## gph, Phosphoglycolate phosphatase, Escherichia coli

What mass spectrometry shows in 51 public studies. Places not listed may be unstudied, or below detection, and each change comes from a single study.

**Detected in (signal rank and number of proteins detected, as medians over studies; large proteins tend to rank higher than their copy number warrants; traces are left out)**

- cultured cells	rank 860 of 1900 (46 studies, middle half 700 to 1100)
- cultured cells (Escherichia coli with Escherichia virus T7)	rank 1200 of 2700 (1 study)
- cultured cells (Escherichia coli with Escherichia phage hildybeyeler)	rank 1600 of 2400 (1 study)

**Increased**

- hfq deletion vs wild type, in Escherichia coli K-12 MG1655 cells grown in Gutnick minimal medium and nitrogen-starved for 24 h: 2× (n=3)
- EPEC-1 TirAA infection (2 h) vs uninfected, in human SNU-C5 colorectal cancer cells: 26× (n=2)

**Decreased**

- sdsR deletion vs wild type, in Escherichia coli K-12 MG1655 cells grown in Gutnick minimal medium and nitrogen-starved for 24 h: 1.6× (n=3)
- 5x rnpA49 amplification vs rnpA49 parent, both at 30 C, in Escherichia coli K-12 MG1655 cultures: 1.3× (n=2)